== MYOsin heavy chain structural genes (myo-5), Caenorhabditis elegans [Q21000] ==

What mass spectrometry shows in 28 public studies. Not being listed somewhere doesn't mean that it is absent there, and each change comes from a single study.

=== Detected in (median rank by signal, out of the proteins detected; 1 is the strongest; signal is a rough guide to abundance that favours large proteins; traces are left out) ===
adult worm; rank 100 of 2100 (1 study)
whole body; rank 190 of 4700 (5 studies, 41 to 560)
young adult; rank 200 of 4900 (3 studies, 88 to 320)
whole body (Caenorhabditis elegans with Salmonella enterica); rank 58 of 320 (1 study)
L4 larva; rank 260 of 1700 (1 study)
whole worm; rank 300 of 1400 (1 study)
whole animal; rank 660 of 4300 (5 studies, 300 to 1300)
whole organism; rank 960 of 3800 (7 studies, 15 to 2200)
dauer larva; rank 1600 of 3100 (1 study)
larva; rank 2000 of 3300 (1 study)

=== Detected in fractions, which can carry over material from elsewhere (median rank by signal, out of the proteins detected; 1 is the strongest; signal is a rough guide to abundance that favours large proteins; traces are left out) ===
larva, soluble fraction; rank 160 of 790 (1 study)
whole animal, polysomes; rank 360 of 2900 (1 study)
whole-animal lysate, insoluble fraction; rank 480 of 2700 (1 study)
whole-animal lysate, soluble fraction; rank 970 of 4000 (1 study)
whole animal, insoluble fraction; rank 1100 of 3900 (1 study)

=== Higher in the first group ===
whole L1 larvae of Caenorhabditis elegans (wild type N2); UV-B (60 mJ/cm2, 6 h) vs mock treatment: 1.5-fold (n=5)
whole 4-day-old adult Caenorhabditis elegans EG1285 unc-47p::GFP GABAergic reporter worms; 200 µg/mL silica nanoparticles vs water mock control: 2-fold (n=6)
whole wild-type Caenorhabditis elegans worms grown on E. coli; metformin (100 mM) vs untreated, in wild-type worms: 1.5-fold (n=3)

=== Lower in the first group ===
single whole aged Caenorhabditis elegans worms; mobility class C vs mobility class A: 1.6-fold (n=10)
whole adult C. elegans worms; day 15 vs day 1 of adulthood, wild type: 1.7-fold (n=4)

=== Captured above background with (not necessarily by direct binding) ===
immunoprecipitates from wild-type Caenorhabditis elegans at day 5 of adulthood; anti-Lys48-linked polyubiquitin IP vs anti-FLAG control IP: 4.3-fold (n=3)
antiserum co-immunoprecipitations from lysate of mixed-stage Caenorhabditis elegans worms; Sip1 pull-down vs pre-immune serum control, at 20 °C: 4.9-fold (n=3)
TurboID proximity-labelling pull-downs from adult Caenorhabditis elegans; TurboID::PRG-1 pull-down vs TurboID::PIE-1 3'UTR control: 4.7-fold (n=3)